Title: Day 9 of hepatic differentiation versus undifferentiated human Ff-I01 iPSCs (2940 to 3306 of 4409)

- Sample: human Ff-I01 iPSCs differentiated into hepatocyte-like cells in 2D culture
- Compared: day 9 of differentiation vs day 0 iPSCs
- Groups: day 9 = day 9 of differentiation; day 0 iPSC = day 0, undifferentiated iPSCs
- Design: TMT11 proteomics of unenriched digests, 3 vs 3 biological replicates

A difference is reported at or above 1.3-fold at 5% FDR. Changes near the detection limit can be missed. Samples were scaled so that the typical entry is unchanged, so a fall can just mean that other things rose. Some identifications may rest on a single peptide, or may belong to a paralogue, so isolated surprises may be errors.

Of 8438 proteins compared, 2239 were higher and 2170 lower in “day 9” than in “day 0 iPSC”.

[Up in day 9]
gene	protein	factor	same direction in	q
UFL1	E3 UFM1-protein ligase 1	1.8-fold	3/3	0.003
TMED5	Transmembrane emp24 domain-containing protein 5	1.8-fold	3/3	0.004
TAMM41	Phosphatidate cytidylyltransferase, mitochondrial	1.8-fold	3/3	0.004
MTIF2	Translation initiation factor IF-2, mitochondrial	1.8-fold	3/3	0.003
VPS37B	Vacuolar protein sorting-associated protein 37B	1.8-fold	3/3	0.009
CIR1	Corepressor interacting with RBPJ 1	1.8-fold	3/3	0.005
ZFTRAF1	Zinc finger TRAF-type-containing protein 1	1.8-fold	3/3	0.008
TMEM189	Transmembrane protein 189	1.8-fold	3/3	0.02
PSEN1	Presenilin-1	1.8-fold	3/3	0.007
AKAP17A	A-kinase anchor protein 17A	1.8-fold	3/3	0.002
VAMP3	Vesicle-associated membrane protein 3	1.8-fold	3/3	0.004
TP53I11	Tumor protein p53-inducible protein 11	1.8-fold	3/3	0.003
EXOC8	Exocyst complex component 8	1.8-fold	3/3	0.002
TULP3	Tubby-related protein 3	1.8-fold	3/3	0.02
NXT1	NTF2-related export protein 1	1.8-fold	3/3	0.004
BAMBI	BMP and activin membrane-bound inhibitor homolog	1.8-fold	2/2	0.03
RBM15	RNA-binding protein 15	1.8-fold	3/3	0.002
KDM5B	Lysine-specific demethylase 5B	1.8-fold	3/3	0.007
VASN	Vasorin	1.8-fold	3/3	0.009
PNMA8B	Paraneoplastic antigen-like protein 8B	1.8-fold	3/3	0.03
CCM2	Cerebral cavernous malformations 2 protein	1.8-fold	3/3	0.004
RRP9	U3 small nucleolar RNA-interacting protein 2	1.8-fold	3/3	0.003
MYO1D	Unconventional myosin-Id	1.8-fold	3/3	0.002
E7ETU3		1.8-fold	3/3	0.002
ARMCX3	Armadillo repeat-containing X-linked protein 3	1.8-fold	3/3	0.002
NUS1	Dehydrodolichyl diphosphate synthase complex subunit NUS1	1.8-fold	3/3	0.008
SPPL3	Signal peptide peptidase-like 3	1.8-fold	3/3	0.01
YTHDC1	YTH domain-containing protein 1	1.8-fold	3/3	0.006
PBRM1	Protein polybromo-1	1.8-fold	3/3	0.004
TRADD	Tumor necrosis factor receptor type 1-associated DEATH domain protein	1.8-fold	3/3	0.03
REEP2	Receptor expression-enhancing protein	1.8-fold	3/3	0.02
C18orf8	Regulator of MON1-CCZ1	1.8-fold	3/3	0.005
AIFM2	Ferroptosis suppressor protein 1	1.8-fold	3/3	0.01
YJU2B	Probable splicing factor YJU2B	1.8-fold	2/2	0.04
CENPC	Centromere protein C	1.8-fold	3/3	0.003
PPM1L	Protein phosphatase 1L	1.8-fold	3/3	0.01
ATP1B3	Sodium/potassium-transporting ATPase subunit beta-3	1.8-fold	3/3	0.005
ABHD11	sn-1-specific diacylglycerol lipase ABHD11	1.8-fold	3/3	0.005
MYO6	Unconventional myosin-VI	1.8-fold	3/3	0.003
PIP4K2C	Phosphatidylinositol 5-phosphate 4-kinase type-2 gamma	1.8-fold	3/3	0.002
PUS10	tRNA pseudouridine synthase Pus10	1.8-fold	3/3	0.009
BET1	BET1 homolog	1.8-fold	3/3	0.006
TMEFF1	Tomoregulin-1	1.8-fold	3/3	0.01
EMC6	ER membrane protein complex subunit 6	1.8-fold	3/3	0.008
FKBP14	Peptidyl-prolyl cis-trans isomerase FKBP14	1.8-fold	3/3	0.004
GPX8	Probable glutathione peroxidase 8	1.8-fold	3/3	0.003
NDST1	Bifunctional heparan sulfate N-deacetylase/N-sulfotransferase 1	1.8-fold	3/3	0.006
TXNDC16	Thioredoxin domain-containing protein 16	1.8-fold	3/3	0.02
NIPBL	Nipped-B-like protein	1.8-fold	3/3	0.003
MOGS	Mannosyl-oligosaccharide glucosidase	1.8-fold	3/3	0.006
PROM1	Prominin-1	1.8-fold	3/3	0.02
DCAF5	DDB1- and CUL4-associated factor 5	1.8-fold	3/3	0.02
ERO1A	ERO1-like protein alpha	1.8-fold	3/3	0.004
CEMIP2	Cell surface hyaluronidase CEMIP2	1.8-fold	3/3	0.005
RAB10	Ras-related protein Rab-10	1.8-fold	3/3	0.006
AGPAT2	1-acyl-sn-glycerol-3-phosphate acyltransferase beta	1.8-fold	3/3	0.009
MYO9A	Unconventional myosin-IXa	1.8-fold	3/3	0.01
SGCE	Epsilon-sarcoglycan	1.8-fold	3/3	0.02
CSGALNACT2	Chondroitin sulfate N-acetylgalactosaminyltransferase 2	1.8-fold	3/3	0.02
LPAR2	Lysophosphatidic acid receptor 2	1.8-fold	3/3	0.02
LSS	Lanosterol synthase	1.8-fold	3/3	0.003
BASP1	Brain acid soluble protein 1	1.8-fold	3/3	0.02
SVIL	Supervillin	1.8-fold	3/3	0.003
CENPI	Centromere protein I	1.8-fold	3/3	0.03
SERPINH1	Serpin H1	1.8-fold	3/3	0.004
ZNF654	Zinc finger protein 654	1.8-fold	3/3	0.01
DMAP1	DNA methyltransferase 1-associated protein 1	1.8-fold	3/3	0.008
TAOK2	Serine/threonine-protein kinase TAO2	1.8-fold	3/3	0.006
SLC39A11	Zinc transporter ZIP11	1.8-fold	3/3	0.008
CPT1A	Carnitine O-palmitoyltransferase 1, liver isoform	1.8-fold	3/3	0.01
PTBP3	Polypyrimidine tract-binding protein 3	1.8-fold	3/3	0.003
EMC8	ER membrane protein complex subunit 8	1.8-fold	3/3	0.003
PRKACB	cAMP-dependent protein kinase catalytic subunit beta	1.8-fold	3/3	0.04
RAB23	Ras-related protein Rab-23	1.8-fold	3/3	0.003
CLU	Clusterin	1.8-fold	3/3	0.009
ACSF2	Medium-chain acyl-CoA ligase ACSF2, mitochondrial	1.8-fold	3/3	0.004
ATP5ME	ATP synthase F(0) complex subunit e, mitochondrial	1.8-fold	3/3	0.01
CYB5R3	NADH-cytochrome b5 reductase 3	1.8-fold	3/3	0.005
ATP1B1	Sodium/potassium-transporting ATPase subunit beta-1	1.8-fold	3/3	0.003
SPRYD7	SPRY domain-containing protein 7	1.8-fold	3/3	0.006
PPP1R10	Serine/threonine-protein phosphatase 1 regulatory subunit 10	1.8-fold	3/3	0.003
DHRS7B	Dehydrogenase/reductase SDR family member 7B	1.8-fold	3/3	0.004
ANXA5	Annexin A5	1.8-fold	3/3	0.005
PHKA1	Phosphorylase b kinase regulatory subunit alpha, skeletal muscle isoform	1.8-fold	3/3	0.03
MIEF2	Mitochondrial dynamics protein MID49	1.8-fold	3/3	0.008
FBXO17	F-box only protein 17	1.8-fold	3/3	0.01
PARL	Presenilin-associated rhomboid-like protein, mitochondrial	1.8-fold	3/3	0.02
LAMP2	Lysosome-associated membrane glycoprotein 2	1.8-fold	3/3	0.01
STXBP2	Syntaxin-binding protein 2	1.8-fold	3/3	0.03
ATP2B4	Plasma membrane calcium-transporting ATPase 4	1.8-fold	3/3	0.003
CCDC134	Coiled-coil domain-containing protein 134	1.8-fold	3/3	0.003
RBM15B	Putative RNA-binding protein 15B	1.8-fold	3/3	0.003
RBMX	RNA-binding motif protein, X chromosome	1.8-fold	3/3	0.01
PIGT	GPI-anchor transamidase component PIGT	1.8-fold	3/3	0.002
DDAH2	Putative hydrolase DDAH2	1.8-fold	3/3	0.008
SFPQ	Splicing factor, proline- and glutamine-rich	1.8-fold	3/3	0.008
SEPHS2	Selenide, water dikinase 2	1.8-fold	3/3	0.01
SYPL1	Synaptophysin-like protein 1	1.8-fold	3/3	0.008
H1-4	Histone H1.4	1.8-fold	3/3	0.02
MRPS21	Small ribosomal subunit protein bS21m	1.8-fold	3/3	0.02
GOPC	Golgi-associated PDZ and coiled-coil motif-containing protein	1.8-fold	3/3	0.003
NOC3L	Nucleolar complex protein 3 homolog	1.8-fold	3/3	0.005
DNAJC10	DnaJ homolog subfamily C member 10	1.8-fold	3/3	0.003
FAM3A	Protein FAM3A	1.8-fold	3/3	0.01
POMGNT1	Protein O-linked-mannose beta-1,2-N-acetylglucosaminyltransferase 1	1.8-fold	3/3	0.009
NPC1L1	NPC1-like intracellular cholesterol transporter 1	1.8-fold	3/3	0.006
CHST14	Carbohydrate sulfotransferase 14	1.8-fold	3/3	0.006
UST	Uronyl 2-sulfotransferase	1.8-fold	2/2	0.05
TRIM41	E3 ubiquitin-protein ligase TRIM41	1.8-fold	3/3	0.02
TRA2B	Transformer-2 protein homolog beta	1.8-fold	3/3	0.006
NACC2	Nucleus accumbens-associated protein 2	1.8-fold	3/3	0.02
ZMYND11	Zinc finger MYND domain-containing protein 11	1.8-fold	3/3	0.02
ZFPL1	Zinc finger protein-like 1	1.8-fold	3/3	0.003
RAB11FIP4	Rab11 family-interacting protein 4	1.8-fold	3/3	0.01
MBD4	Methyl-CpG-binding domain protein 4	1.8-fold	3/3	0.007
ASPH	Aspartyl/asparaginyl beta-hydroxylase	1.8-fold	3/3	0.009
CLPTM1L	Lipid scramblase CLPTM1L	1.8-fold	3/3	0.006
STX16	Syntaxin-16	1.8-fold	3/3	0.007
HLA-DRB1	HLA class II histocompatibility antigen, DRB1 beta chain	1.8-fold	3/3	0.01
PIP4P1	Type 1 phosphatidylinositol 4,5-bisphosphate 4-phosphatase	1.8-fold	3/3	0.004
RAP1A	Ras-related protein Rap-1A	1.8-fold	3/3	0.004
KDM4B	Lysine-specific demethylase 4B	1.7-fold	2/2	0.04
PLTP	Phospholipid transfer protein	1.7-fold	3/3	0.006
PNPLA8	Calcium-independent phospholipase A2-gamma	1.7-fold	3/3	0.006
TMEM205	Transmembrane protein 205	1.7-fold	3/3	0.01
GOLGA7	Golgin subfamily A member 7	1.7-fold	3/3	0.004
SLIT3	Slit homolog 3 protein	1.7-fold	3/3	0.02
SLC23A2	Solute carrier family 23 member 2	1.7-fold	3/3	0.02
MIA3	Transport and Golgi organization protein 1 homolog	1.7-fold	3/3	0.003
RFX1	MHC class II regulatory factor RFX1	1.7-fold	3/3	0.005
FUCA2	Plasma alpha-L-fucosidase	1.7-fold	3/3	0.02
VAMP7	Vesicle-associated membrane protein 7	1.7-fold	3/3	0.004
INTS6L	Integrator complex subunit 6-like	1.7-fold	3/3	0.01
CIRBP	Cold-inducible RNA-binding protein	1.7-fold	3/3	0.004
SALL4	Sal-like protein 4	1.7-fold	3/3	0.008
NUP210	Nuclear pore membrane glycoprotein 210	1.7-fold	3/3	0.004
SENP1	Sentrin-specific protease 1	1.7-fold	3/3	0.02
CTAGE5	cTAGE family member 5	1.7-fold	3/3	0.004
TMEM128	Transmembrane protein 128	1.7-fold	3/3	0.007
DLST	Dihydrolipoyllysine-residue succinyltransferase component of 2-oxoglutarate dehydrogenase complex, mitochondrial	1.7-fold	3/3	0.005
RIOK3	Serine/threonine-protein kinase RIO3	1.7-fold	3/3	0.02
BRPF1	Peregrin	1.7-fold	3/3	0.02
TMEM179B	Transmembrane protein 179B	1.7-fold	3/3	0.02
CCDC22	Coiled-coil domain-containing protein 22	1.7-fold	3/3	0.004
MYO1C	Unconventional myosin-Ic	1.7-fold	3/3	0.004
FHIP2B	FHF complex subunit HOOK-interacting protein 2B	1.7-fold	3/3	0.007
C1orf43	Protein C1orf43	1.7-fold	3/3	0.03
SUPT20H	Transcription factor SPT20 homolog	1.7-fold	3/3	0.009
CHIC2	Cysteine-rich hydrophobic domain-containing protein 2	1.7-fold	3/3	0.02
TST	Thiosulfate sulfurtransferase	1.7-fold	3/3	0.006
CARHSP1	Calcium-regulated heat-stable protein 1	1.7-fold	3/3	0.02
TXNDC15	Thioredoxin domain-containing protein 15	1.7-fold	3/3	0.02
EXTL3	Exostosin-like 3	1.7-fold	3/3	0.006
HMGN3	High mobility group nucleosome-binding domain-containing protein 3	1.7-fold	3/3	0.02
RGPD8	RANBP2-like and GRIP domain-containing protein 8	1.7-fold	3/3	0.005
LAMC1	Laminin subunit gamma-1	1.7-fold	3/3	0.03
ETV3	ETS translocation variant 3	1.7-fold	3/3	0.02
RNPC3	RNA-binding region-containing protein 3	1.7-fold	3/3	0.006
GOLIM4	Golgi integral membrane protein 4	1.7-fold	3/3	0.008
COX19	Cytochrome c oxidase assembly protein COX19	1.7-fold	3/3	0.005
STMN1	Stathmin	1.7-fold	3/3	0.02
ZDHHC18	Palmitoyltransferase ZDHHC18	1.7-fold	3/3	0.007
ADAM19	Disintegrin and metalloproteinase domain-containing protein 19	1.7-fold	3/3	0.04
SRPRA	Signal recognition particle receptor subunit alpha	1.7-fold	3/3	0.003
ENDOD1	Endonuclease domain-containing 1 protein	1.7-fold	3/3	0.02
DEF8	Differentially expressed in FDCP 8 homolog	1.7-fold	3/3	0.009
ANK3	Ankyrin-3	1.7-fold	3/3	0.006
TET1	Methylcytosine dioxygenase TET1	1.7-fold	3/3	0.01
SRSF4	Serine/arginine-rich splicing factor 4	1.7-fold	3/3	0.006
MLX	Max-like protein X	1.7-fold	3/3	0.02
LGR4	Leucine-rich repeat-containing G-protein coupled receptor 4	1.7-fold	3/3	0.006
NHSL3	NHS-like protein 3	1.7-fold	3/3	0.007
PRDM10	PR domain zinc finger protein 10	1.7-fold	3/3	0.01
ECHS1	Enoyl-CoA hydratase, mitochondrial	1.7-fold	3/3	0.005
SLC5A3	Sodium/myo-inositol cotransporter	1.7-fold	3/3	0.009
NATD1	Protein NATD1	1.7-fold	3/3	0.01
FBXO38	F-box only protein 38	1.7-fold	3/3	0.009
CLGN	Calmegin	1.7-fold	3/3	0.01
HS2ST1	Heparan sulfate 2-O-sulfotransferase 1	1.7-fold	3/3	0.009
CHD4	Chromodomain-helicase-DNA-binding protein 4	1.7-fold	3/3	0.006
CDK5	Cyclin-dependent kinase 5	1.7-fold	3/3	0.006
GGH	Gamma-glutamyl hydrolase	1.7-fold	3/3	0.01
FBXL20	F-box/LRR-repeat protein 20	1.7-fold	3/3	0.008

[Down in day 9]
symbol	protein	factor	same direction in	q
POLR2H	DNA-directed RNA polymerases I, II, and III subunit RPABC3	1.7-fold	3/3	0.004
SH3GL1	Endophilin-A2	1.7-fold	3/3	0.006
SUB1	Activated RNA polymerase II transcriptional coactivator p15	1.7-fold	3/3	0.006
DEK	Protein DEK	1.7-fold	3/3	0.008
EIF2AK2	Interferon-induced, double-stranded RNA-activated protein kinase	1.7-fold	3/3	0.007
NEK9	Serine/threonine-protein kinase Nek9	1.7-fold	3/3	0.005
TCEA1	Transcription elongation factor A protein 1	1.7-fold	3/3	0.007
GATD1	Glutamine amidotransferase-like class 1 domain-containing protein 1	1.7-fold	3/3	0.008
DYNC1I2	Cytoplasmic dynein 1 intermediate chain 2	1.7-fold	3/3	0.005
ATG101	Autophagy-related protein 101	1.7-fold	3/3	0.009
AP4B1	AP-4 complex subunit beta-1	1.7-fold	3/3	0.03
DIP2B	Disco-interacting protein 2 homolog B	1.7-fold	3/3	0.01
CACNA2D1	Voltage-dependent calcium channel subunit alpha-2/delta-1	1.7-fold	3/3	0.009
JARID2	Protein Jumonji	1.7-fold	3/3	0.02
RAB3C	Ras-related protein Rab-3C	1.7-fold	3/3	0.01
RNF7	RING-box protein 2	1.7-fold	3/3	0.009
NT5DC1	5'-nucleotidase domain-containing protein 1	1.7-fold	3/3	0.01
RNF14	E3 ubiquitin-protein ligase RNF14	1.7-fold	3/3	0.02
CFL2	Cofilin-2	1.7-fold	3/3	0.007
DYNC2I2	Cytoplasmic dynein 2 intermediate chain 2	1.7-fold	3/3	0.01
NDE1	Nuclear distribution protein nudE homolog 1	1.7-fold	3/3	0.007
H0Y980	Uncharacterized protein	1.7-fold	3/3	0.02
CNOT6	CCR4-NOT transcription complex subunit 6	1.7-fold	3/3	0.02
CCT8	T-complex protein 1 subunit theta	1.7-fold	3/3	0.006
PLCG1	1-phosphatidylinositol 4,5-bisphosphate phosphodiesterase gamma-1	1.7-fold	3/3	0.009
RUVBL1	RuvB-like 1	1.7-fold	3/3	0.006
COPS2	COP9 signalosome complex subunit 2	1.7-fold	3/3	0.005
NCOR2	Nuclear receptor corepressor 2	1.7-fold	3/3	0.006
ISOC1	Isochorismatase domain-containing protein 1	1.7-fold	3/3	0.01
USP15	Ubiquitin carboxyl-terminal hydrolase 15	1.7-fold	3/3	0.004
LIMD1	LIM domain-containing protein 1	1.7-fold	3/3	0.01
AKT1S1	Proline-rich AKT1 substrate 1	1.7-fold	3/3	0.01
LYPLA1	Acyl-protein thioesterase 1	1.7-fold	3/3	0.006
NGLY1	Peptide-N(4)-(N-acetyl-beta-glucosaminyl)asparagine amidase	1.7-fold	3/3	0.01
PREX1	Phosphatidylinositol 3,4,5-trisphosphate-dependent Rac exchanger 1 protein	1.7-fold	3/3	0.02
LDLRAP1	Low density lipoprotein receptor adapter protein 1	1.7-fold	3/3	0.03
DRG1	Developmentally-regulated GTP-binding protein 1	1.7-fold	3/3	0.01
ACO1	Cytoplasmic aconitate hydratase	1.7-fold	3/3	0.02
UBA6	Ubiquitin-like modifier-activating enzyme 6	1.7-fold	3/3	0.008
UBE2Q1	Ubiquitin-conjugating enzyme E2 Q1	1.7-fold	3/3	0.008
RPSA	40S ribosomal protein SA	1.7-fold	3/3	0.008
OSBPL3	Oxysterol-binding protein-related protein 3	1.7-fold	3/3	0.02
CRBN	Protein cereblon	1.7-fold	3/3	0.01
ZNF532	Zinc finger protein 532	1.7-fold	3/3	0.006
ASNSD1	Asparagine synthetase domain-containing protein 1	1.7-fold	3/3	0.03
KATNA1	Katanin p60 ATPase-containing subunit A1	1.7-fold	3/3	0.01
PSMB2	Proteasome subunit beta type-2	1.7-fold	3/3	0.009
C11orf54	Ester hydrolase C11orf54	1.7-fold	3/3	0.01
MCCC2	Methylcrotonoyl-CoA carboxylase beta chain, mitochondrial	1.7-fold	3/3	0.006
STXBP6	Syntaxin-binding protein 6	1.7-fold	3/3	0.04
NTHL1	Endonuclease III-like protein 1	1.7-fold	3/3	0.02
HAPSTR1	HUWE1-associated protein modifying stress responses 1	1.7-fold	3/3	0.03
NUDT2	Bis(5'-nucleosyl)-tetraphosphatase [asymmetrical]	1.7-fold	3/3	0.008
RPS9	Small ribosomal subunit protein uS4	1.7-fold	3/3	0.006
KLHDC3	Kelch domain-containing protein 3	1.7-fold	3/3	0.03
GMEB2	Glucocorticoid modulatory element-binding protein 2	1.7-fold	3/3	0.009
NDUFAF3	NADH dehydrogenase [ubiquinone] 1 alpha subcomplex assembly factor 3	1.7-fold	3/3	0.02
PIP4K2A	Phosphatidylinositol 5-phosphate 4-kinase type-2 alpha	1.7-fold	3/3	0.02
IGF2BP3	Insulin-like growth factor 2 mRNA-binding protein 3	1.6-fold	3/3	0.007
AP4S1	AP-4 complex subunit sigma-1	1.6-fold	3/3	0.006
FPGS	Folylpolyglutamate synthase, mitochondrial	1.6-fold	3/3	0.01
SSB	Lupus La protein	1.6-fold	3/3	0.006
SIPA1	Signal-induced proliferation-associated protein 1	1.6-fold	3/3	0.02
PPP4C	Serine/threonine-protein phosphatase 4 catalytic subunit	1.6-fold	3/3	0.01
RAD23A	UV excision repair protein RAD23 homolog A	1.6-fold	3/3	0.03
NDUFC1	NADH dehydrogenase [ubiquinone] 1 subunit C1, mitochondrial	1.6-fold	3/3	0.03
DNM1L	Dynamin-1-like protein	1.6-fold	3/3	0.007
KAT8	Histone acetyltransferase KAT8	1.6-fold	3/3	0.008
INCENP	Inner centromere protein	1.6-fold	3/3	0.02
ARAF	Serine/threonine-protein kinase A-Raf	1.6-fold	3/3	0.02
SURF2	Surfeit locus protein 2	1.6-fold	3/3	0.03
EIF1	Eukaryotic translation initiation factor 1	1.6-fold	3/3	0.01
GMPPB	Mannose-1-phosphate guanylyltransferase catalytic subunit beta	1.6-fold	3/3	0.006
SNX5	Sorting nexin-5	1.6-fold	3/3	0.004
CDC42BPA	Serine/threonine-protein kinase MRCK alpha	1.6-fold	3/3	0.03
MALSU1	Mitochondrial assembly of ribosomal large subunit protein 1	1.6-fold	3/3	0.02
ATR	Serine/threonine-protein kinase ATR	1.6-fold	3/3	0.02
RFK	Riboflavin kinase	1.6-fold	3/3	0.02
CEBPB	CCAAT/enhancer-binding protein beta	1.6-fold	3/3	0.02
PARG	Poly(ADP-ribose) glycohydrolase	1.6-fold	3/3	0.009
PTRHD1	Putative peptidyl-tRNA hydrolase PTRHD1	1.6-fold	3/3	0.01
IGSF1	Immunoglobulin superfamily member 1	1.6-fold	3/3	0.007
WRAP53	Telomerase Cajal body protein 1	1.6-fold	3/3	0.01
ELP1	Elongator complex protein 1	1.6-fold	3/3	0.008
RPA1	Replication protein A 70 kDa DNA-binding subunit	1.6-fold	3/3	0.005
FTO	Alpha-ketoglutarate-dependent dioxygenase FTO	1.6-fold	3/3	0.008
AP3B1	AP-3 complex subunit beta-1	1.6-fold	3/3	0.009
PGP	Glycerol-3-phosphate phosphatase	1.6-fold	3/3	0.01
FHIP1A	FHF complex subunit HOOK-interacting protein 1A	1.6-fold	3/3	0.01
GGA2	ADP-ribosylation factor-binding protein GGA2	1.6-fold	3/3	0.008
PAPSS2	Bifunctional 3-phosphoadenosine 5-phosphosulfate synthase 2	1.6-fold	3/3	0.008
FAF1	FAS-associated factor 1	1.6-fold	3/3	0.005
ZPR1	Zinc finger protein ZPR1	1.6-fold	3/3	0.007
SIRT1	NAD-dependent protein deacetylase sirtuin-1	1.6-fold	3/3	0.005
PDE5A	cGMP-specific 3,5-cyclic phosphodiesterase	1.6-fold	3/3	0.008
NOB1	RNA-binding protein NOB1	1.6-fold	3/3	0.01
AACS	Acetoacetyl-CoA synthetase	1.6-fold	3/3	0.006
NMD3	60S ribosomal export protein NMD3	1.6-fold	3/3	0.008
UBR3	E3 ubiquitin-protein ligase UBR3	1.6-fold	3/3	0.02
PDXK	Pyridoxal kinase	1.6-fold	3/3	0.005
DMAC2L	ATP synthase subunit s, mitochondrial	1.6-fold	3/3	0.03
APIP	Methylthioribulose-1-phosphate dehydratase	1.6-fold	3/3	0.008
CARMIL1	F-actin-uncapping protein LRRC16A	1.6-fold	3/3	0.005
DARS1	Aspartate--tRNA ligase, cytoplasmic	1.6-fold	3/3	0.005
MAP2K2	Dual specificity mitogen-activated protein kinase kinase 2	1.6-fold	3/3	0.01
GSKIP	GSK3B-interacting protein	1.6-fold	3/3	0.01
ORC6	Origin recognition complex subunit 6	1.6-fold	3/3	0.02
ZNF8	Zinc finger protein 8	1.6-fold	3/3	0.03
CINP	Cyclin-dependent kinase 2-interacting protein	1.6-fold	3/3	0.03
NOLC1	Nucleolar and coiled-body phosphoprotein 1	1.6-fold	3/3	0.008
ENO1	Alpha-enolase	1.6-fold	3/3	0.02
RSU1	Ras suppressor protein 1	1.6-fold	3/3	0.008
FBXO22	F-box only protein 22	1.6-fold	3/3	0.02
SWAP70	Switch-associated protein 70	1.6-fold	3/3	0.01
WDR44	WD repeat-containing protein 44	1.6-fold	3/3	0.02
NDUFAF1	Complex I intermediate-associated protein 30, mitochondrial	1.6-fold	3/3	0.01
EIF4H	Eukaryotic translation initiation factor 4H	1.6-fold	3/3	0.01
LRSAM1	E3 ubiquitin-protein ligase LRSAM1	1.6-fold	3/3	0.006
SMAP1	Stromal membrane-associated protein 1	1.6-fold	3/3	0.009
MAPKAPK5	MAP kinase-activated protein kinase 5	1.6-fold	3/3	0.02
BABAM1	BRISC and BRCA1-A complex member 1	1.6-fold	3/3	0.008
TPI1	Triosephosphate isomerase	1.6-fold	3/3	0.02
PTPN12	Tyrosine-protein phosphatase non-receptor type 12	1.6-fold	3/3	0.008
KLC2	Kinesin light chain 2	1.6-fold	3/3	0.01
SLIT2	Slit homolog 2 protein	1.6-fold	3/3	0.03
MTCL1	Microtubule cross-linking factor 1	1.6-fold	3/3	0.02
SERPING1	Plasma protease C1 inhibitor	1.6-fold	3/3	0.009
BLMH	Bleomycin hydrolase	1.6-fold	3/3	0.005
MRFAP1	MORF4 family-associated protein 1	1.6-fold	3/3	0.009
WWP1	NEDD4-like E3 ubiquitin-protein ligase WWP1	1.6-fold	3/3	0.05
TLK1	Serine/threonine-protein kinase tousled-like 1	1.6-fold	3/3	0.02
N4BP2	NEDD4-binding protein 2	1.6-fold	3/3	0.01
RPS15	40S ribosomal protein S15	1.6-fold	3/3	0.02
USP34	Ubiquitin carboxyl-terminal hydrolase 34	1.6-fold	3/3	0.01
RABGGTB	Geranylgeranyl transferase type-2 subunit beta	1.6-fold	3/3	0.02
ARF1	ADP-ribosylation factor 1	1.6-fold	3/3	0.02
AAMDC	Mth938 domain-containing protein	1.6-fold	3/3	0.01
MRI1	Methylthioribose-1-phosphate isomerase	1.6-fold	3/3	0.01
EDC4	Enhancer of mRNA-decapping protein 4	1.6-fold	3/3	0.02
EP300	Histone acetyltransferase p300	1.6-fold	3/3	0.008
STK38L	Serine/threonine-protein kinase 38-like	1.6-fold	3/3	0.01
PIK3R4	Phosphoinositide 3-kinase regulatory subunit 4	1.6-fold	3/3	0.009
CNOT10	CCR4-NOT transcription complex subunit 10	1.6-fold	3/3	0.01
CLYBL	Citramalyl-CoA lyase, mitochondrial	1.6-fold	3/3	0.01
HLTF	Helicase-like transcription factor	1.6-fold	3/3	0.02
ANLN	Anillin	1.6-fold	3/3	0.009
PARVB	Beta-parvin	1.6-fold	3/3	0.02
PAK2	Serine/threonine-protein kinase PAK 2	1.6-fold	3/3	0.008
BLM	Bloom syndrome protein	1.6-fold	3/3	0.009
RBPJ	Recombining binding protein suppressor of hairless	1.6-fold	3/3	0.006
ALDH1B1	Aldehyde dehydrogenase X, mitochondrial	1.6-fold	3/3	0.02
NUDT9	ADP-ribose pyrophosphatase, mitochondrial	1.6-fold	3/3	0.008
HAUS5	HAUS augmin-like complex subunit 5	1.6-fold	3/3	0.01
C14orf119	Uncharacterized protein C14orf119	1.6-fold	3/3	0.007
CASTOR2	Cytosolic arginine sensor for mTORC1 subunit 2	1.6-fold	3/3	0.04
GPR75-ASB3	Ankyrin repeat and SOCS box protein 3	1.6-fold	3/3	0.03
PSIP1	PC4 and SFRS1-interacting protein	1.6-fold	3/3	0.02
NEDD8-MDP1	Magnesium-dependent phosphatase 1	1.6-fold	3/3	0.007
RPAP1	RNA polymerase II-associated protein 1	1.6-fold	3/3	0.007
OXSR1	Serine/threonine-protein kinase OSR1	1.6-fold	3/3	0.009
RUVBL2	RuvB-like 2	1.6-fold	3/3	0.008
CARS1	Cysteine--tRNA ligase, cytoplasmic	1.6-fold	3/3	0.01
KDM8	Bifunctional peptidase and arginyl-hydroxylase JMJD5	1.6-fold	3/3	0.05
NCK1	SH2/SH3 adapter protein NCK1	1.6-fold	3/3	0.005
AGO1	Protein argonaute-1	1.6-fold	3/3	0.007
CLDN6	Claudin-6	1.6-fold	3/3	0.02
PRKAB1	5'-AMP-activated protein kinase subunit beta-1	1.6-fold	3/3	0.008
VBP1	Prefoldin subunit 3	1.6-fold	3/3	0.01
CERT1	Ceramide transfer protein	1.6-fold	3/3	0.007
OTUD4	OTU domain-containing protein 4	1.6-fold	3/3	0.02
JADE1	Protein Jade-1	1.6-fold	3/3	0.02
NECTIN1	Nectin-1	1.6-fold	3/3	0.008
NUDCD3	NudC domain-containing protein 3	1.6-fold	3/3	0.007
AGFG1	Arf-GAP domain and FG repeat-containing protein 1	1.6-fold	3/3	0.04
RIOX2	Ribosomal oxygenase 2	1.6-fold	3/3	0.01
DIMT1	Dimethyladenosine transferase	1.6-fold	3/3	0.008
YWHAG	14-3-3 protein gamma	1.6-fold	3/3	0.008
PPCDC	Phosphopantothenoylcysteine decarboxylase	1.6-fold	3/3	0.02
RPUSD3	Mitochondrial mRNA pseudouridine synthase RPUSD3	1.6-fold	3/3	0.02
GIT1	ARF GTPase-activating protein GIT1	1.6-fold	3/3	0.01
NDRG2	Protein NDRG2	1.6-fold	3/3	0.02
TCEB2	Transcription elongation factor B polypeptide 2	1.6-fold	3/3	0.02
TUBGCP6	Gamma-tubulin complex component 6	1.6-fold	3/3	0.04
EEF1D	Elongation factor 1-delta	1.6-fold	3/3	0.01